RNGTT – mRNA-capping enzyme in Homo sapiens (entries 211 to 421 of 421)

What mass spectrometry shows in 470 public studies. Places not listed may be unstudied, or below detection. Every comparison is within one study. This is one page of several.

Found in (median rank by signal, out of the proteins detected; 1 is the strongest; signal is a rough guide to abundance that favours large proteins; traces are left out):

* cultured breast cell line  #3800 of 6900 (1 study)
* LX-2 cells  #3900 of 7300 (2 studies, 3400 to 4500)
* GP2d cells  #3600 of 6200 (1 study)
* OVCAR-3 cells  #4300 of 8700 (2 studies, 4100 to 4500)
* testis  #3500 of 5700 (1 study)
* BLM cells  #4100 of 7700 (1 study)
* MRC-5 cells  #3600 of 5900 (1 study)
* PNT1A cells  #3400 of 5300 (1 study)
* double-positive cells  #3500 of 5800 (1 study)
* HLE-B3 cells  #3200 of 4600 (1 study)
* SEM cells  #4200 of 8100 (1 study)
* peripheral blood mononuclear cells  #3500 of 5500 (2 studies, 3000 to 3900)
* 293T cells  #4100 of 7600 (1 study)
* NCI-H1568 cells  #4000 of 7200 (1 study)
* AC16 cells  #3800 of 6500 (2 studies, 3400 to 4100)
* cultured cancer cells  #4300 of 8300 (1 study)
* fibroblasts (Homo sapiens with human cytomegalovirus)  #3800 of 6600 (1 study)
* astrocytes (Homo sapiens with Severe acute respiratory syndrome coronavirus 2)  #3500 of 5600 (1 study)
* A549-hACE2 cells (Homo sapiens with Severe acute respiratory syndrome coronavirus 2)  #3900 of 6700 (1 study)
* HEL cells  #3500 of 5500 (1 study)
* SW1990 cells  #3900 of 7000 (1 study)
* DU145 cells  #3700 of 6200 (2 studies, 3500 to 4000)
* SW1463 cells  #4400 of 8600 (1 study)
* 293T cells (Homo sapiens with Severe acute respiratory syndrome coronavirus 2)  #4100 of 7600 (1 study)
* N/TERT keratinocytes  #3200 of 4700 (1 study)
* NCI-H2030 cells  #3600 of 5600 (2 studies, 3300 to 3800)
* NB1 cells  #4300 of 8300 (2 studies, 4300 to 4400)
* A549-hACE2 cells  #3900 of 6700 (1 study)
* EA.hy926 cells  #4200 of 7900 (2 studies, 3800 to 4700)
* KM12SM cells  #3900 of 6700 (1 study)
* LPS141 cells  #3900 of 6600 (1 study)
* HEK293T cells (Homo sapiens with Severe acute respiratory syndrome coronavirus 2)  #3500 of 5200 (1 study)
* dermal fibroblasts  #3900 of 6400 (3 studies, 1400 to 5600)
* HaCaT cells  #4500 of 8400 (3 studies, 3900 to 5200)
* A549 cells (Homo sapiens with Influenza A virus)  #4500 of 8600 (3 studies, 1300 to 5600)
* mesangial cells  #4000 of 6800 (1 study)
* 22Rv1 cells  #4000 of 6700 (3 studies, 3600 to 4300)
* BJ-5ta cells  #3900 of 6400 (1 study)
* NCI-H292 cells  #3800 of 6000 (1 study)
* A549 cells (Homo sapiens with Human adenovirus C serotype 5)  #3700 of 5600 (1 study)
* NCI-H660 cells  #4800 of 9500 (1 study)
* CD8+ CAR-T cells  #3900 of 6400 (1 study)
* SCaBER cells  #3600 of 5400 (1 study)
* Calu-3 cells (Homo sapiens with Severe acute respiratory syndrome coronavirus 2)  #4200 of 7400 (3 studies, 3800 to 4300)
* MCF10A cells  #4200 of 7400 (3 studies, 2700 to 5600)
* DKFZ-BT66 cells  #3700 of 5700 (1 study)
* Huh7 cells (Homo sapiens with SARS coronavirus)  #4000 of 6500 (1 study)
* GAMG cells  #4100 of 7000 (2 studies, 4000 to 4300)
* low-grade serous ovarian carcinoma cell lines  #3700 of 5500 (1 study)
* Caco-2 cells (Homo sapiens with Severe acute respiratory syndrome coronavirus 2)  #4300 of 7400 (1 study)
* A2780 cells  #4300 of 7600 (2 studies, 3900 to 4800)
* Huh7 cells (Homo sapiens with Severe acute respiratory syndrome coronavirus 2)  #4300 of 7600 (1 study)
* iPSC-derived astrocytes (Homo sapiens with JC polyomavirus)  #4400 of 7600 (1 study)
* peripheral blood leukemia cells  #3800 of 5700 (2 studies, 3600 to 4000)
* HaCaT cells (Homo sapiens with Human alphaherpesvirus 1)  #3800 of 5800 (1 study)
* SKOV3-IP1 cells  #4000 of 6300 (1 study)
* giant cell tumor of bone cells  #4200 of 7000 (1 study)
* A375R cells  #3800 of 5600 (1 study)
* cerebral organoids  #4300 of 7200 (2 studies, 4200 to 4400)
* A549 cells (Homo sapiens with Influenza B virus)  #3700 of 5300 (1 study)
* astrocytes  #3800 of 5600 (1 study)
* BE(2)-C cells  #4400 of 7400 (1 study)
* OV81.2 cells  #4400 of 7200 (1 study)
* PC-3 cells  #4700 of 8300 (2 studies, 3900 to 5500)
* Calu-3 cells  #4400 of 7400 (2 studies, 4300 to 4600)
* Caco-2 cells  #4200 of 6800 (3 studies, 1400 to 4300)
* astrocytes (Homo sapiens with Human immunodeficiency virus 1 with Severe acute respiratory syndrome coronavirus 2)  #3900 of 5600 (1 study)
* A431 cells  #4600 of 8000 (2 studies, 4100 to 5100)
* osteosarcoma cells  #4400 of 7100 (1 study)
* iPSC-derived cardiomyocytes  #4200 of 6500 (3 studies, 3400 to 4600)
* 1BR3-hTERT cells  #4500 of 7400 (1 study)
* adrenal gland  #4400 of 6900 (2 studies, 3600 to 5200)
* BT-20 cells  #4800 of 8100 (1 study)
* KM12 cells  #4400 of 6700 (1 study)
* SK-MEL-147 cells  #4800 of 8000 (1 study)
* renal proximal tubular epithelial cells (Homo sapiens with BK polyomavirus)  #4700 of 7500 (1 study)
* fibroblasts  #4700 of 7300 (3 studies, 2800 to 4900)
* KM12C cells  #4500 of 6800 (1 study)
* ARPE-19 cells  #5000 of 8300 (1 study)
* glioblastoma cells  #5200 of 8700 (2 studies, 4400 to 6000)
* H441 cells  #4900 of 7700 (2 studies, 4800 to 5000)
* renal proximal tubular epithelial cells  #4800 of 7500 (1 study)
* lung  #5500 of 9800 (2 studies, 5500 to 5600)
* colorectal cancer organoids  #4500 of 6400 (1 study)
* bone marrow mesenchymal stem cells  #4700 of 7100 (1 study)
* HFFF2 cells (Homo sapiens with Human betaherpesvirus 5)  #4600 of 6800 (1 study)
* EBC-1 cells  #4700 of 7100 (1 study)
* iPSC-derived macrophages  #5500 of 9100 (1 study)
* urothelial cells (Homo sapiens with BK polyomavirus)  #5000 of 7500 (1 study)
* urothelial cells  #5000 of 7500 (1 study)
* lentoid bodies  #5400 of 8700 (1 study)
* IMR-90 cells  #5200 of 7500 (1 study)
* LNCaP cells  #6000 of 8800 (1 study)

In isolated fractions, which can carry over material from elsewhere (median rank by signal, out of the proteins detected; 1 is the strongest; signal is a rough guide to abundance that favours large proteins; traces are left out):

* HEK293F cells, nucleus  #1400 of 5100 (1 study)
* fibroblasts, nucleus (Homo sapiens with Murine respirovirus)  #1800 of 6600 (1 study)
* fibroblasts, nucleus  #1800 of 6600 (1 study)

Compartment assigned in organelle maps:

* nucleus  U2OS cells, Flp-In 293 cells, HEK293 cells, THP-1 cells, CFBE41o- cells
* cytosol, including cytoskeleton (UniProt gives nucleus)  HCC827 cells, NCI-H322 cells

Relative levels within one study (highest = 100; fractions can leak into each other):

* THP-1 cells 100, SET-2 cells 90, EOL-1 cells 84, OCI-AML2 cells 83, down to U-937 cells 41
* SU.86.86 cells 100, COR-L24 cells 46, TT cells 30, KYSE-270 cells 29
* SK-N-AS cells 100, HEK293T cells 66, Jurkat cells 61, CAL-33 cells 48
* HCT116 cells 100, HEK293T cells 62, RPE1 cells 62, U2OS cells 49
* Huh7 cells 100, HuH-1 cells 93, HLE cells 88, HepG2 cells 85, down to SNU-182 cells 50
* BLM cells 100, SK-MEL-2 cells 93, MCF7 cells 92, NCI-H2030 cells 82, down to NCI-H1975 cells 38
* PANC-1 cells 100, MIA PaCa-2 cells 70, SW1990 cells 62, HPAC cells 29, down to Panc 10.05 cells 4

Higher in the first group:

* NS1 G184R vs NS1 G184 virus (dsRNA-binding mutant, F103/M106 background) [human A549 cells]: 1.6× (n=6)
* SARS-CoV-2 infection (24 h) vs mock [human Calu-3 cells]: 1.4× (n=3)
* TGFB1 (10 ng/mL, 48 h) vs untreated [human HCCLM3 hepatocellular carcinoma cells]: 1.9× (n=3)
* heat shock vs control [crude chromatin fraction of human HEK293 cells]: 2.1× (n=3)
* heat shock followed by recovery vs control [crude chromatin fraction of human HEK293 cells]: 2.1× (n=3)
* ATP5MG-tFT expression vs no fusion protein [human HEK293 Flp-In T-REx cells]: quantified only in ATP5MG-tFT (n=4)
* day 11 vs day 7 of culture [human hematopoietic stem cells cultured ex vivo]: quantified only in Day 11 (n=4)
* HCMV infection (72 h) vs mock, in wild-type cells [human HFF-1 foreskin fibroblasts]: 1.6× (n=4)
* HCMV infection (48 h) vs mock, in ZAP knockout cells [human HFF-1 foreskin fibroblasts]: 2× (n=4)
* Ngn2-induced neurons (18 days) vs hiPSCs [human hiPSC-derived Ngn2-induced neurons vs human hiPSCs]: 1.9× (n=2)
* day 2 vs day 0 of neuronal differentiation [H9 human embryonic stem cells differentiating into induced neurons by NGN2 induction]: 1.3× (n=2)
* day 4 vs day 0 of neuronal differentiation [H9 human embryonic stem cells differentiating into induced neurons by NGN2 induction]: 1.3× (n=2)
* day 6 vs day 0 of neuronal differentiation [H9 human embryonic stem cells differentiating into induced neurons by NGN2 induction]: 1.3× (n=2)
* day 8 vs day 0 of neuronal differentiation [H9 human embryonic stem cells differentiating into induced neurons by NGN2 induction]: 1.6× (n=2); this study has 2 more such comparisons
* iPSC 201B7 vs parental dermal fibroblasts [human induced pluripotent stem cells 201B7 vs human dermal fibroblasts HDF1388 in culture]: 2.2× (n=3)
* day 3 of neuronal differentiation vs undifferentiated iPSCs [human KOLF2.1J iPSCs differentiated into neurons in culture]: 1.9× (n=5)
* day 1 vs day 0 of doxycycline-induced NGN3 differentiation [human NGN3-inducible iPSC-derived neurons (NGN3m line) differentiated in culture]: 1.6× (n=3)
* day 3 vs day 0 of doxycycline-induced NGN3 differentiation [human NGN3-inducible iPSC-derived neurons (NGN3m line) differentiated in culture]: 1.7× (n=3)
* day 4 of differentiation vs day 0 iPSCs [human Ff-I01 iPSCs differentiated into hepatocyte-like cells in 2D culture]: 1.7× (n=2)
* hepatocellular carcinoma tumor vs adjacent non-tumor tissue [liver tissue from patients with hepatocellular carcinoma]: 1.9× (n=124)
* lung tumor vs normal tumor-adjacent tissue [lung tissue of non-small cell lung cancer patients]: 1.8× (n=25)
* large cell neuroendocrine carcinoma vs adenocarcinoma [early-stage non-small cell lung cancer tumours]: 1.7× (n=10)
* CD44 siRNA knockdown vs control [human MDA-MB-468 breast cancer cells]: 1.3× (n=3)
* 5 uM brequinar (7 days) vs DMSO [human PaTu-8902 pancreatic cancer cells]: 1.5× (n=3)
* 48 h after enzymatic dissociation vs undissociated monolayer [human induced pluripotent stem cell-derived retinal pigment epithelium monolayers]: 1.4× (n=3)
* rosiglitazone vs DMSO (8 days) [in vitro differentiated human SGBS adipocytes]: 1.5× (n=3)
* 500 nM decitabine vs untreated [human SKOV3-IP1 ovarian cancer cells]: 1.6× (n=3)
* olaparib vs DMSO, both ARH3 knockout with 90 min H2O2 [chromatin fraction of human U2OS ARH3 knockout cells]: 3.4× (n=4)

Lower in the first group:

* 6 Gy irradiation (48 h) vs untreated, in PBRM1 knockout cells [human 1BR3-hTERT immortalized fibroblasts]: 1.6× (n=2)
* day 25 vs day 0 of differentiation [human cerebral organoids derived from stem cells]: 1.5× (n=4)
* day 43 vs day 0 of differentiation [human cerebral organoids derived from stem cells]: 1.6× (n=4)
* day 70 vs day 0 of differentiation [human cerebral organoids derived from stem cells]: 1.8× (n=4)
* day 120 vs day 0 of differentiation [human cerebral organoids derived from stem cells]: 2× (n=4)
* cortical organoids (IDMA medium) vs undifferentiated iPSCs [10-week cortical organoids differentiated from human induced pluripotent stem cells vs human induced pluripotent stem cells (UCLiOO017-A-1 line)]: 3.1× (n=3)
* cortical organoids (BrainPhys medium) vs undifferentiated iPSCs [10-week cortical organoids differentiated from human induced pluripotent stem cells vs human induced pluripotent stem cells (UCLiOO017-A-1 line)]: 5.2× (n=3)
* menadione vs untreated [human DU145 prostate cancer cells]: 1.7× (n=4)
* chronic heat stress 39 °C for 4 days vs 37 °C, wild type [human HEK293T cells]: 1.8× (n=3)
* chronic heat stress 39 °C for 1 day vs 37 °C, Hsp90α knockout [human HEK293T cells]: 2.6× (n=3)
* chronic heat stress 39 °C for 4 days vs 37 °C, Hsp90α knockout [human HEK293T cells]: 1.6× (n=3)
* chronic heat stress 39 °C for 1 day vs 37 °C, Hsp90β knockout [human HEK293T cells]: 1.9× (n=3)
* narciclasine (24 h) vs DMSO [human HMC3 microglial cells]: 1.7× (n=3)
* Torin2 (24 h) vs DMSO [human HMC3 microglial cells]: 1.5× (n=3)
* DMAG-17 (3 days) vs untreated [proliferative early-passage human IMR90 lung fibroblasts]: 2.4× (n=3)
* induced hepatocytes vs iPSCs, both control [induced hepatocytes differentiated from human iPSCs in culture vs human induced pluripotent stem cells]: 2× (n=5)
* ATG12 knockout vs wild type [day-12 induced neurons derived from human H9 embryonic stem cells]: 1.4× (n=3)
* day 60 vs day 5 of maturation, wild type [human iPSC-derived cardiomyocytes]: 4.5× (n=3)
* day 60 vs day 5 of maturation, cTnC D65A mutant [human iPSC-derived cardiomyocytes]: 7.3× (n=3)
* day 17 of differentiation vs day 0 [human induced pluripotent stem cells differentiated into keratinocytes in culture]: 2.1× (n=5)
* day 28 of neuronal differentiation vs undifferentiated iPSCs [human KOLF2.1J iPSCs differentiated into neurons in culture]: 1.8× (n=5)
* day 13 of differentiation vs day 0 iPSCs [human Ff-I01 iPSCs differentiated into hepatocyte-like cells in 2D culture]: 2× (n=3)
* day 17 of differentiation vs day 0 iPSCs [human Ff-I01 iPSCs differentiated into hepatocyte-like cells in 2D culture]: 3.6× (n=2)
* day 21 of differentiation vs day 0 iPSCs [human Ff-I01 iPSCs differentiated into hepatocyte-like cells in 2D culture]: 2.7× (n=3)
* heat shock (0 h recovery) vs mock shock [NP-40-soluble proteins of human K562 cells]: 1.6× (n=3)
* heat shock (1 h recovery) vs mock shock [NP-40-soluble proteins of human K562 cells]: 1.5× (n=3)
* heat shock (2 h recovery) vs mock shock [NP-40-soluble proteins of human K562 cells]: 1.5× (n=3)
* heat shock (3 h recovery) vs mock shock [NP-40-soluble proteins of human K562 cells]: 1.6× (n=3)
* differentiation day 1 (24 h) vs proliferating myoblasts (day -1) [immortalized human KM155C25 skeletal muscle satellite cells]: 1.3× (n=3)
* differentiation day 3 (72 h) vs proliferating myoblasts (day -1) [immortalized human KM155C25 skeletal muscle satellite cells]: 1.4× (n=3)
* differentiation day 4 (96 h) vs proliferating myoblasts (day -1) [immortalized human KM155C25 skeletal muscle satellite cells]: 1.4× (n=3)
* LNCaP prostate cancer cells vs benign RWPE-1 cells, both in MEM [human LNCaP prostate cancer cells vs human RWPE-1 benign prostate epithelial cells]: 1.6× (n=3)
* co-culture with neural progenitor cells vs spheroids alone [human MCF-7 breast cancer cells FACS-sorted from 3D spheroids]: 1.3× (n=4)
* palbociclib (7 days) vs DMSO, in serum-containing medium [human MDA-MB-231 breast cancer cells]: 1.6× (n=2)
* palbociclib (7 days) vs DMSO, serum-free medium for the last 24 h [human MDA-MB-231 breast cancer cells]: 1.5× (n=3)
* 5 uM brequinar (24 h) vs DMSO [human PaTu-8988T pancreatic cancer cells]: 1.4× (n=3)
* day 3 vs day 0 of neuronal induction, 2D culture [human ReNcell neural stem cells differentiated into neurons]: 1.6× (n=2)
* day 8 vs day 0 of neuronal induction, 2D culture [human ReNcell neural stem cells differentiated into neurons]: 2.1× (n=2)
* day 18 vs day 0 of neuronal induction, 2D culture [human ReNcell neural stem cells differentiated into neurons]: 2.1× (n=2)
* day 3 vs day 0 of neuronal induction, 3D culture [human ReNcell neural stem cells differentiated into neurons]: 1.6× (n=2)
* day 8 vs day 0 of neuronal induction, 3D culture [human ReNcell neural stem cells differentiated into neurons]: 1.3× (n=2)
* palbociclib alone (enlarged) vs palbociclib plus Torin1 for 6 days [human RPE1 cells arrested in G1 with palbociclib]: 1.5× (n=3)
* enlarged cells vs contact-inhibited cells, both in palbociclib for 6 days [human RPE1 cells arrested in G1 with palbociclib]: 1.5× (n=3)
* CTCF degradation by IAA (24 h) vs untreated [human SEM B-cell acute lymphoblastic leukemia cells carrying an auxin-inducible degron on CTCF]: 1.4× (n=3)
* CTCF degradation by IAA (48 h) vs untreated [human SEM B-cell acute lymphoblastic leukemia cells carrying an auxin-inducible degron on CTCF]: 1.6× (n=3)
* retinoic acid then retinoic acid plus TPA in 10% FBS for 6 days vs undifferentiated [human SH-SY5Y neuroblastoma cells]: 2× (n=3)
* PMA-differentiated M0 macrophages vs undifferentiated THP-1 monocytes [PMA-differentiated human THP-1 macrophages vs human THP-1 cells]: 1.6× (n=3)
* reconditioning with whole blood vs decellularized [tissue-engineered human veins]: 1.4× (n=15)
* aging vs control [human WI-38 fibroblast cells]: 2.7×

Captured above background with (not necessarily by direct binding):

* 3xFLAG-AMBRA1 pull-down vs 3xFLAG alone, both with pevonedistat [anti-FLAG pull-downs from human BT-12 atypical teratoid rhabdoid tumor cells]: 2.1× (n=5)
* 3xFLAG-AMBRA1 pull-down vs 3xFLAG alone, both with pevonedistat [anti-FLAG pull-downs from human CHLA-266 atypical teratoid rhabdoid tumor cells]: 2.1× (n=5)
* GFP-RPB1 pull-down vs blocked beads, UV-irradiated wild-type cells [GFP-Trap pull-downs from human cells expressing GFP-RPB1]: quantified only in WT UV (n=4)
* IL-12alpha co-IP vs empty vector, both UV-irradiated [co-immunoprecipitates from transfected human cells]: 2.2× (n=3)
* IL-23alpha co-IP vs empty vector, both UV-irradiated [co-immunoprecipitates from transfected human cells]: 4× (n=3)
* DHX15 pull-down vs control IgG [immunoprecipitates from cultured human cells carrying a control Renilla sgRNA]: 9.2× (n=3)
* PIH1D1 BioID vs EGFP BioID, with FBS [streptavidin pull-downs of BioID-labelled proteins from human Flp-In T-REx 293 cells]: quantified only in PIH1D1 FBS (n=3)
* FLAG-MAPK1 pull-down vs empty vector pull-down [anti-FLAG pull-downs from human HCT116 colon cancer cells]: 3.3× (n=6)
* anti-p62 immunoprecipitation vs IgG control, trisomy 13 cells with DMSO [immunoprecipitates from human HCT116 colon carcinoma cells]: quantified only in 13/3 p62 DMSO (n=4)
* wild-type GCase pull-down vs empty vector control [anti-FLAG pull-downs from human Flp-In T-REx HEK293 cells inducibly expressing V5-FLAG-tagged GCase or empty vector]: 4.2× (n=2)
* E326K GCase pull-down vs empty vector control [anti-FLAG pull-downs from human Flp-In T-REx HEK293 cells inducibly expressing V5-FLAG-tagged GCase or empty vector]: 4.5× (n=2)
* L444P GCase pull-down vs empty vector control [anti-FLAG pull-downs from human Flp-In T-REx HEK293 cells inducibly expressing V5-FLAG-tagged GCase or empty vector]: 4.4× (n=2)
* tLT330-BirA*Flag pull-down vs BirA*Flag alone [streptavidin pull-downs from human HEK293 cells]: 4× (n=3)
* organic solvent extraction of cross-linked nucleic acid-protein complexes vs total cell lysate [human 293T cells]: 3.4× (n=3)
* FLAG-Nup50 (aa 1-120) pull-down vs empty vector [anti-FLAG pull-downs from human HEK293T cells]: quantified only in FLAG-Nup50 1-120 (n=3)
* FLAG-TTC30A pull-down vs untagged Cas9 control pull-down [anti-FLAG pull-downs from human HEK293T cells]: quantified only in FLAG-TTC30A (n=6)
* PRICKLE2 miniTurboID vs miniTurboID alone [streptavidin pull-downs of biotinylated proteins from human HEK293 T-REx cells expressing miniTurboID-V5]: 2.9× (n=5)
* FLAG-BAD pull-down vs empty vector pull-down [anti-FLAG pull-downs from human HKE3 colon cancer cells]: 3.2× (n=6)
* FLAG-MAPK1 pull-down vs empty vector pull-down [anti-FLAG pull-downs from human HKE3 colon cancer cells]: 2.3× (n=6)
* EV RNA-tagged pull-down vs control, 5 h co-incubation [RNA-binding protein pull-downs from human Jurkat T cells co-incubated with EVs from RBE cells]: quantified only in EV RNA 5 h (n=3)
* AS25 monobody pull-down vs HA4 Y87A control monobody pull-down [streptavidin pull-downs with biotinylated monobodies from human K562 cell lysate]: 3.5× (n=3)
* PPP4R3A-Venus vs Venus alone, V5 control cells, untreated [affinity purifications from human OVCAR5 cells]: quantified only in V5 R3A (n=3)
* TurboID-TRIM52 pull-down vs TurboID-EGFP pull-down, both with epoxomicin [streptavidin pull-downs of biotinylated proteins from human RKO cells expressing TurboID-TRIM52 vs streptavidin pull-downs of biotinylated proteins from human RKO cells expressing TurboID-EGFP]: 17× (n=3)
* HA-FLAG-CCNF pull-down vs HA-FLAG-TBC1D7 pull-down [anti-HA pull-downs from human SH-SY5Y cells stably expressing HA-FLAG-tagged proteins]: quantified only in CCNF bait (n=3)

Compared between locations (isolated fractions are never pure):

* foreskin fibroblasts vs H9 embryonic stem cells [Homo sapiens]: 1.4× lower (n=3)
* nuclear fraction vs cytoplasmic fraction [Homo sapiens HEK293F cells]: 3.5× higher (n=4)
* microsomes vs cell lysate [human HEK293T cells expressing cleavable epitope-tagged REEP5]: 1.3× lower (n=3)
* HUVECs vs iPSCs [Homo sapiens]: 2.2× lower (n=3)

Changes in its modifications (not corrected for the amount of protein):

* K502 acetylation (O60942): MS-275 (3 µM, 24 h) vs untreated [human HAP1 cells]: 3.2× higher (n=3)